CNAG_03566 – Uncharacterized protein in Cryptococcus neoformans

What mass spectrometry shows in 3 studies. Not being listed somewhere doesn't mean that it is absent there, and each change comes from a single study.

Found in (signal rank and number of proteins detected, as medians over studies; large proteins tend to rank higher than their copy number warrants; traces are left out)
- cultured cells  #720 of 2700 (3 studies, 580 to 890)

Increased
- Cryptococcus neoformans KN99 cells; DMEM at 37°C and 5% CO2 vs YPD at 30°C, wild type: 2.7-fold (n=4)
- Cryptococcus neoformans serotype A strains cultured in YPD broth; hypervirulent isolate UgCl422 vs reference strain KN99α: 7.4-fold (n=4)